**Proteus mirabilis purC, Phosphoribosylaminoimidazole-succinocarboxamide synthase**

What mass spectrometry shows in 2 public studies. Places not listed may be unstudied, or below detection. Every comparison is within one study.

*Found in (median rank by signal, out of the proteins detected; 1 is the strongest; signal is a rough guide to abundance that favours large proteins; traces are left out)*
- biofilm (Proteus mirabilis with Escherichia coli)  #240 of 5300 (1 study)
- biofilm (Proteus mirabilis with Escherichia coli with Enterococcus faecalis)  #260 of 5700 (1 study)
- biofilm (Proteus mirabilis with Enterococcus faecalis)  #270 of 5000 (1 study)
- cultured cells  #240 of 1700 (1 study)